**Whole-cell proteome of uninfected human fibroblasts [1-487 of 7316]**

Whole-cell lysates of cultured human fibroblasts were collected before infection. They are the starting point of a time course following Sendai virus infection.

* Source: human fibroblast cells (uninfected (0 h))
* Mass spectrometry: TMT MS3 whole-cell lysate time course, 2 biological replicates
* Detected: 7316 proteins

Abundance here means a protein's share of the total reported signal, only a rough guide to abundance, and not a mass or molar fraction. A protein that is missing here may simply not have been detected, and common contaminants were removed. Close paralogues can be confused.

1. AHNAK [1.1%]
2. MYH9 [0.72%]
3. FLNA [0.65%]
4. PLEC [0.61%]
5. VIM [0.52%]
6. ACTA2 [0.51%]
7. FN1 [0.36%]
8. VCL [0.34%]
9. GAPDH [0.31%]
10. DYNC1H1 [0.3%]
11. FLNC [0.3%]
12. TAGLN [0.27%]
13. PKM [0.25%]
14. HSPA8 [0.25%]
15. TUBA1A [0.25%]
16. EEF2 [0.25%]
17. TLN1 [0.25%]
18. LMNA [0.24%]
19. MYOF [0.24%]
20. HSP90AA1 [0.23%]
21. MACF1 [0.22%]
22. COL6A3 [0.22%]
23. ACTN1 [0.22%]
24. MAP4 [0.21%]
25. ACTG1 [0.21%]
26. DST [0.21%]
27. MAP1B [0.21%]
28. SPTBN1 [0.2%]
29. HSP90B1 [0.2%]
30. ANXA2 [0.19%]
31. SPTAN1 [0.19%]
32. PRKDC [0.19%]
33. COL1A1 [0.17%]
34. EEF1A1 [0.17%]
35. RRBP1 [0.17%]
36. HSPA5 [0.17%]
37. TUBB3 [0.16%]
38. H4C1 [0.16%]
39. IQGAP1 [0.16%]
40. CALD1 [0.15%]
41. ENO1 [0.15%]
42. CALR [0.15%]
43. MSN [0.15%]
44. LGALS1 [0.15%]
45. THBS1 [0.15%]
46. COL12A1 [0.15%]
47. TAGLN2 [0.15%]
48. MYH10 [0.14%]
49. TUBB4B [0.14%]
50. COL1A2 [0.14%]
51. YWHAE [0.14%]
52. UTRN [0.14%]
53. ACTN4 [0.14%]
54. ANXA6 [0.13%]
55. HNRNPM [0.13%]
56. LRP1 [0.13%]
57. CLTC [0.13%]
58. LMO7 [0.13%]
59. EEF1A2 [0.13%]
60. EIF3A [0.13%]
61. CFL1 [0.12%]
62. PDIA4 [0.12%]
63. RANBP2 [0.12%]
64. PGK1 [0.12%]
65. HNRNPU [0.11%]
66. FLNB [0.11%]
67. CCT5 [0.11%]
68. ALDOA [0.11%]
69. POTEI [0.11%]
70. P4HB [0.11%]
71. SYNE1 [0.11%]
72. ACLY [0.11%]
73. H2BC18 [0.11%]
74. MKI67 [0.11%]
75. HSP90AB1 [0.11%]
76. GCN1 [0.11%]
77. EPRS1 [0.11%]
78. MYLK [0.1%]
79. PFN1 [0.1%]
80. MAP1A [0.1%]
81. CAVIN1 [0.1%]
82. HDLBP [0.1%]
83. NES [0.1%]
84. SNRNP200 [0.1%]
85. GOLGB1 [0.1%]
86. MYL12B [0.1%]
87. ANXA5 [0.098%]
88. FKBP10 [0.098%]
89. FASN [0.098%]
90. CCT8 [0.098%]
91. NUMA1 [0.097%]
92. TPR [0.097%]
93. CANX [0.097%]
94. PRDX1 [0.097%]
95. PPIA [0.095%]
96. ANPEP [0.095%]
97. PLS3 [0.094%]
98. HSPA4 [0.094%]
99. STIP1 [0.093%]
100. TNC [0.093%]
101. TPM4 [0.092%]
102. EEA1 [0.091%]
103. NPM1 [0.091%]
104. NONO [0.09%]
105. HSPD1 [0.09%]
106. PDIA3 [0.09%]
107. CAST [0.09%]
108. UBA1 [0.089%]
109. GOLGA4 [0.089%]
110. KTN1 [0.088%]
111. CKAP4 [0.088%]
112. UBR4 [0.087%]
113. CAP1 [0.086%]
114. NME2 [0.086%]
115. SERPINH1 [0.085%]
116. VCP [0.085%]
117. YWHAZ [0.085%]
118. EIF4G1 [0.084%]
119. PRPF8 [0.084%]
120. UACA [0.084%]
121. COPA [0.084%]
122. MYH11 [0.083%]
123. NCL [0.082%]
124. COPB1 [0.082%]
125. CKAP5 [0.082%]
126. DPYSL3 [0.081%]
127. SFPQ [0.081%]
128. IPO5 [0.081%]
129. MVP [0.08%]
130. LDHA [0.08%]
131. TLN2 [0.08%]
132. ATP2A2 [0.08%]
133. TKT [0.079%]
134. EHD2 [0.078%]
135. COPB2 [0.078%]
136. EZR [0.078%]
137. ILF3 [0.077%]
138. FSCN1 [0.077%]
139. XRCC6 [0.077%]
140. CNN2 [0.077%]
141. PRKCSH [0.076%]
142. WDR1 [0.076%]
143. PPIB [0.075%]
144. TPM3 [0.074%]
145. ITGB1 [0.074%]
146. ANXA1 [0.074%]
147. FERMT2 [0.074%]
148. AARS1 [0.074%]
149. GSN [0.072%]
150. HSPB1 [0.072%]
151. FLII [0.072%]
152. SND1 [0.072%]
153. PRRC2C [0.072%]
154. HSPG2 [0.072%]
155. LASP1 [0.072%]
156. COL6A1 [0.071%]
157. TNKS1BP1 [0.07%]
158. TUBB6 [0.069%]
159. AP2B1 [0.069%]
160. S100A6 [0.069%]
161. RPL5 [0.068%]
162. ROCK2 [0.068%]
163. SYNE2 [0.068%]
164. CCT3 [0.068%]
165. TRIM28 [0.067%]
166. DIAPH1 [0.067%]
167. COPG1 [0.067%]
168. HSPH1 [0.067%]
169. RPS27A [0.067%]
170. EIF4A2 [0.067%]
171. UCHL1 [0.067%]
172. ZYX [0.067%]
173. RPS3A [0.066%]
174. LRPPRC [0.066%]
175. NASP [0.066%]
176. TOP2B [0.066%]
177. HNRNPA2B1 [0.065%]
178. ILK [0.065%]
179. TALDO1 [0.065%]
180. DDB1 [0.065%]
181. KIF5B [0.065%]
182. XRCC5 [0.064%]
183. TPI1 [0.064%]
184. SEC23A [0.064%]
185. SEPTIN9 [0.064%]
186. TPT1 [0.064%]
187. HNRNPR [0.063%]
188. GDI2 [0.063%]
189. CSDE1 [0.063%]
190. CALU [0.063%]
191. PPFIBP1 [0.063%]
192. COL3A1 [0.063%]
193. CAND1 [0.062%]
194. RPL3 [0.062%]
195. TP53BP1 [0.062%]
196. SEPTIN2 [0.062%]
197. DHX9 [0.062%]
198. HYOU1 [0.061%]
199. CNN3 [0.061%]
200. HSPA1B [0.061%]
201. GARS1 [0.061%]
202. HSPA9 [0.061%]
203. PSMC3 [0.06%]
204. ARCN1 [0.06%]
205. IGF2R [0.06%]
206. LIMA1 [0.06%]
207. EPB41L2 [0.06%]
208. CCT2 [0.06%]
209. PPP1R12A [0.059%]
210. ACTR3 [0.059%]
211. AP2A1 [0.059%]
212. EEF1G [0.059%]
213. TARS1 [0.059%]
214. DPYSL2 [0.059%]
215. SEC31A [0.059%]
216. GANAB [0.059%]
217. RNF213 [0.059%]
218. CLIP1 [0.059%]
219. PDCD6IP [0.058%]
220. GOLGA3 [0.058%]
221. DDX17 [0.058%]
222. TPM1 [0.058%]
223. DCTN1 [0.058%]
224. UGGT1 [0.058%]
225. TRIO [0.058%]
226. TCOF1 [0.058%]
227. EIF3C [0.058%]
228. DDX1 [0.058%]
229. HMGB1 [0.057%]
230. MARCKS [0.057%]
231. DDX21 [0.057%]
232. ATP2B1 [0.057%]
233. ATP5F1B [0.057%]
234. PFKP [0.057%]
235. TXN [0.057%]
236. IMMT [0.057%]
237. RPN1 [0.057%]
238. MYO1C [0.056%]
239. LMNB2 [0.056%]
240. GSTP1 [0.056%]
241. ATP5F1A [0.056%]
242. GLG1 [0.056%]
243. NEXN [0.056%]
244. HNRNPK [0.056%]
245. SMC1A [0.056%]
246. EIF2S2 [0.056%]
247. RPS3 [0.056%]
248. PDLIM7 [0.055%]
249. PDLIM5 [0.055%]
250. SYNCRIP [0.055%]
251. DDX3X [0.055%]
252. LARS1 [0.055%]
253. CLIC4 [0.055%]
254. EIF5B [0.055%]
255. NSF [0.055%]
256. ACTR2 [0.055%]
257. DSTN [0.054%]
258. CCT4 [0.054%]
259. SF3B2 [0.054%]
260. PSMD1 [0.054%]
261. HUWE1 [0.054%]
262. RPS2 [0.054%]
263. EIF4B [0.054%]
264. PSMD2 [0.054%]
265. CTNNA1 [0.054%]
266. ACO2 [0.054%]
267. TRIP11 [0.053%]
268. TCP1 [0.053%]
269. EFTUD2 [0.053%]
270. ARPC2 [0.053%]
271. MATR3 [0.053%]
272. SMC3 [0.053%]
273. CRTAP [0.053%]
274. GDI1 [0.053%]
275. UGP2 [0.053%]
276. MDH2 [0.053%]
277. MPRIP [0.052%]
278. HADHA [0.052%]
279. PYGB [0.052%]
280. HNRNPL [0.052%]
281. IQGAP3 [0.052%]
282. NPEPPS [0.052%]
283. PABPC4 [0.052%]
284. LMNB1 [0.052%]
285. FBN1 [0.052%]
286. PALM2AKAP2 [0.051%]
287. CCT7 [0.051%]
288. SLK [0.051%]
289. MCM2 [0.051%]
290. UGDH [0.051%]
291. AP3D1 [0.051%]
292. SF3B1 [0.051%]
293. ADH5 [0.051%]
294. USP9X [0.051%]
295. HECTD1 [0.05%]
296. G6PD [0.05%]
297. FAT1 [0.05%]
298. COL6A2 [0.05%]
299. DHX15 [0.05%]
300. SACS [0.05%]
301. RAD50 [0.05%]
302. YWHAQ [0.05%]
303. MTHFD1 [0.05%]
304. PCNA [0.05%]
305. LRRFIP1 [0.049%]
306. EEF1D [0.049%]
307. YARS1 [0.049%]
308. EIF4G2 [0.049%]
309. SERBP1 [0.049%]
310. IARS1 [0.049%]
311. ECPAS [0.049%]
312. MYL6 [0.049%]
313. PARP1 [0.049%]
314. KPNB1 [0.049%]
315. BCAP31 [0.049%]
316. CSE1L [0.049%]
317. STAT1 [0.048%]
318. CHD4 [0.048%]
319. NUP153 [0.048%]
320. CORO1C [0.048%]
321. ERC1 [0.048%]
322. HK1 [0.048%]
323. AKAP12 [0.048%]
324. TUBB1 [0.048%]
325. ADAR [0.048%]
326. SRRM2 [0.048%]
327. TGM2 [0.047%]
328. SMC4 [0.047%]
329. FH [0.047%]
330. LARP1 [0.047%]
331. DNAJC13 [0.047%]
332. YWHAG [0.047%]
333. RPS9 [0.047%]
334. CARS1 [0.047%]
335. PA2G4 [0.047%]
336. FBN2 [0.047%]
337. SEPTIN7 [0.046%]
338. MYH14 [0.046%]
339. NNT [0.046%]
340. SRP54 [0.046%]
341. CDC42BPA [0.046%]
342. UBA6 [0.046%]
343. PRDX6 [0.046%]
344. HNRNPUL2 [0.046%]
345. ATP2B4 [0.046%]
346. RPL10 [0.046%]
347. FUBP1 [0.046%]
348. DNMT1 [0.046%]
349. PLOD2 [0.046%]
350. CSRP1 [0.046%]
351. CLIC1 [0.046%]
352. CTNNB1 [0.046%]
353. BAZ1B [0.046%]
354. GSPT1 [0.046%]
355. PSMD12 [0.045%]
356. CAD [0.045%]
357. FHL2 [0.045%]
358. CUL4B [0.045%]
359. DDX5 [0.045%]
360. ATP1A1 [0.045%]
361. TJP1 [0.045%]
362. RPL10A [0.045%]
363. GFPT1 [0.045%]
364. EIF3B [0.045%]
365. ESYT1 [0.045%]
366. MIA3 [0.045%]
367. CTTN [0.044%]
368. PALLD [0.044%]
369. RARS1 [0.044%]
370. P4HA2 [0.044%]
371. SYNPO2 [0.044%]
372. PDS5B [0.044%]
373. PLOD1 [0.044%]
374. RPL32 [0.044%]
375. PITRM1 [0.044%]
376. TPP2 [0.044%]
377. SF3A1 [0.044%]
378. SSB [0.044%]
379. RPL4 [0.044%]
380. SPAG9 [0.044%]
381. CNN1 [0.044%]
382. RAB1A [0.044%]
383. MYO9B [0.044%]
384. SMC2 [0.044%]
385. TOP1 [0.043%]
386. P4HA1 [0.043%]
387. CLIP2 [0.043%]
388. ARHGEF2 [0.043%]
389. MCM3 [0.043%]
390. EIF5 [0.043%]
391. PGAM1 [0.043%]
392. SRRT [0.043%]
393. DARS1 [0.043%]
394. ACIN1 [0.043%]
395. PRPF6 [0.043%]
396. SMCHD1 [0.043%]
397. AKAP9 [0.043%]
398. ROCK1 [0.043%]
399. USO1 [0.043%]
400. NUDC [0.042%]
401. NAP1L1 [0.042%]
402. EIF5A [0.042%]
403. SF3B3 [0.042%]
404. BOD1L1 [0.042%]
405. CACYBP [0.042%]
406. RPS4X [0.042%]
407. MXRA5 [0.042%]
408. MYO1B [0.042%]
409. CTNND1 [0.042%]
410. PSMA1 [0.042%]
411. NAA15 [0.042%]
412. DBN1 [0.042%]
413. PSMC2 [0.042%]
414. DDX46 [0.042%]
415. XPO1 [0.042%]
416. RECQL [0.042%]
417. DYNC1LI1 [0.042%]
418. CLASP1 [0.042%]
419. ITGA1 [0.042%]
420. HNRNPD [0.042%]
421. CAPN2 [0.042%]
422. RPS10 [0.042%]
423. HNRNPA1 [0.041%]
424. GTF2I [0.041%]
425. VDAC1 [0.041%]
426. MYO18A [0.041%]
427. HNRNPA3 [0.041%]
428. RANGAP1 [0.041%]
429. USP14 [0.041%]
430. CCDC88A [0.041%]
431. ITGAV [0.041%]
432. ATIC [0.041%]
433. CDC42BPB [0.041%]
434. KLC1 [0.041%]
435. PTK7 [0.041%]
436. CAV1 [0.041%]
437. VARS1 [0.041%]
438. SMARCA1 [0.041%]
439. ASCC3 [0.041%]
440. RIF1 [0.041%]
441. KHSRP [0.041%]
442. UPF1 [0.041%]
443. ALCAM [0.041%]
444. RAI14 [0.041%]
445. NQO1 [0.04%]
446. RPL14 [0.04%]
447. TNPO1 [0.04%]
448. EIF4A1 [0.04%]
449. RPS19 [0.04%]
450. SEC24D [0.04%]
451. TNS1 [0.04%]
452. SON [0.04%]
453. ANLN [0.04%]
454. EEF1B2 [0.04%]
455. ALDH1L2 [0.04%]
456. RACK1 [0.04%]
457. RPL23A [0.04%]
458. COL5A1 [0.04%]
459. EHD4 [0.039%]
460. SUPT16H [0.039%]
461. MYO5A [0.039%]
462. PSAP [0.039%]
463. TOMM70 [0.039%]
464. FKBP9 [0.039%]
465. CNOT1 [0.039%]
466. LPP [0.039%]
467. EIF2S1 [0.039%]
468. MYO6 [0.039%]
469. FAM114A1 [0.039%]
470. SLC25A24 [0.039%]
471. AP3B1 [0.039%]
472. FHL1 [0.039%]
473. ABCE1 [0.039%]
474. HNRNPH1 [0.039%]
475. ABCF2 [0.038%]
476. RTCB [0.038%]
477. RPL24 [0.038%]
478. PLIN3 [0.038%]
479. MARS1 [0.038%]
480. H3C1 [0.038%]
481. CSPG4 [0.038%]
482. MYBBP1A [0.038%]
483. CDC37 [0.038%]
484. LAMC1 [0.038%]
485. ALDH7A1 [0.038%]
486. QARS1 [0.038%]
487. NUP98 [0.038%]

The most abundant proteins are cytoskeletal and adhesion proteins (AHNAK, non-muscle myosin MYH9, filamin A, plectin, vimentin) and extracellular matrix components such as fibronectin and collagens I, VI and XII. Smooth-muscle actin (ACTA2) and transgelin are prominent, as is common for fibroblasts grown in culture.